## Arabidopsis thaliana Nucleic acid binding/RNA binding protein (At2g02570)

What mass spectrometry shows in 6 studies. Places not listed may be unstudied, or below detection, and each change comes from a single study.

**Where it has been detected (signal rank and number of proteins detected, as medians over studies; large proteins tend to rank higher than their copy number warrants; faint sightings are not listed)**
- whole plant; #2700 of 10000 (1 study)
- seedling; #3300 of 5900 (2 studies, 2400 to 4300)
- seed; #4900 of 7800 (1 study)

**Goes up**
- imbibed (48 h) vs after-ripened seeds, monosomal fraction, in seeds of Arabidopsis thaliana accession Cvi-0: 2.1x (n=3)

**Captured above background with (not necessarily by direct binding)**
- histone H2B-TurboID pull-down vs nuclear TurboID-YFP control, in biotin-labelled streptavidin pull-downs from transgenic Arabidopsis thaliana seedlings expressing nuclear TurboID-YFP: 2.8x (n=3)